# Gsta5 Glutathione S-transferase, Mus musculus [E9Q6L7]

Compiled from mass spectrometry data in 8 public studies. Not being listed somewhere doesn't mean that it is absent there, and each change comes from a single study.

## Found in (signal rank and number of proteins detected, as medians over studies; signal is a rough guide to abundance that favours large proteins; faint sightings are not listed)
* kidney tubules — no. 310 of 6600 (1 study)
* stomach — no. 660 of 7700 (1 study)
* morula — no. 1700 of 3300 (1 study)
* glomeruli — no. 4400 of 9700 (1 study)

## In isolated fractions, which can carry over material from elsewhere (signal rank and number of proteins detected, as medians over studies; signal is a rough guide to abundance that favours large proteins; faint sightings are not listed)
* kidney, nuclear extract — no. 1200 of 7200 (1 study)

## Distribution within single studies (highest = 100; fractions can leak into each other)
* kidney 100, liver 41, brain 7

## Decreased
* 4 weeks vs 1 week of age — kidney of C57BL/6J mice — 1.5x (n=10)
* liver-specific Uox knockout vs control — kidney of mice with hepatocyte-specific Uox deletion and control mice — 2.2x (n=6)

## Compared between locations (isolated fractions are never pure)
* kidney vs brain — Mus musculus — 15x higher (n=2)
* kidney vs liver, ZT4 — Mus musculus nuclear extract — 10x higher (n=3)
* kidney vs liver, ZT10 — Mus musculus nuclear extract — 6.2x higher (n=3)
* liver vs brain — Mus musculus — 6x higher (n=2)
* lung vs liver, ZT10 — Mus musculus nuclear extract — quantified only in Liver ZT10 (n=3)